## Equus caballus CLIC4 Chloride intracellular channel protein

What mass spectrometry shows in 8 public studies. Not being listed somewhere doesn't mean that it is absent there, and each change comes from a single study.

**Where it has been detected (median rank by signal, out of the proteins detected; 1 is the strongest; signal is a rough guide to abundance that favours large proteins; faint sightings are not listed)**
  myofibroblasts [no. 170 of 3200 (1 study)]
  superficial digital flexor tendon [no. 370 of 4600 (1 study)]
  deep digital flexor tendon [no. 380 of 3900 (1 study)]
  right ventricle [no. 420 of 4600 (1 study)]
  common digital extensor tendon [no. 390 of 3800 (1 study)]
  articular cartilage [no. 390 of 3000 (1 study)]
  left atrium [no. 430 of 3100 (3 studies, 400 to 520)]
  right atrium [no. 520 of 3900 (2 studies, 390 to 650)]
  left ventricle [no. 520 of 3600 (2 studies, 450 to 580)]
  endometrium [no. 430 of 2000 (1 study)]
  yolk sac fluid [no. 270 of 660 (1 study)]